Sus scrofa Uncharacterized protein (REG4)

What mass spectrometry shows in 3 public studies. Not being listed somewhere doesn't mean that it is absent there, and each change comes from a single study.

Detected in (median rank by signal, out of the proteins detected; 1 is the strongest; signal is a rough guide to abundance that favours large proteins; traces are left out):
- cecum: rank 250 of 3500 (1 study)
- duodenum: rank 520 of 3500 (1 study)
- proximal colon: rank 740 of 3500 (1 study)
- ileum: rank 780 of 3300 (1 study)
- sperm: rank 650 of 1300 (1 study)
- jejunum: rank 1100 of 3500 (1 study)
- stomach pylorus: rank 1400 of 3000 (1 study)
- sperm: rank 1200 of 1700 (1 study)
- distal colon: rank 1700 of 3200 (1 study)